Pseudomonas aeruginosa PA3848, C4-dicarboxylate ABC transporter substrate-binding protein [Q9HXF8]

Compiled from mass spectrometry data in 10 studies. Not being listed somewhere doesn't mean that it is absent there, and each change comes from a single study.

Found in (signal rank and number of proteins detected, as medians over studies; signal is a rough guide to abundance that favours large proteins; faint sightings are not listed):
cultured cells (Pseudomonas aeruginosa with Pseudomonas phage WCHPA-P1) | no. 270 of 3400 (1 study)
cultured cells | no. 930 of 3300 (7 studies, 400 to 1200)
cultured cells (Pseudomonas aeruginosa with Pseudomonas phage phiKZ) | no. 1300 of 3000 (2 studies, 1100 to 1400)
intracellular in epithelial cells (Pseudomonas aeruginosa with Homo sapiens) | no. 2700 of 4200 (1 study)

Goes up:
carbenicillin (4 h) vs untreated 4 h control — Pseudomonas aeruginosa clinical isolate LESB58 grown in cation-adjusted Mueller-Hinton broth — 2.5x (n=4)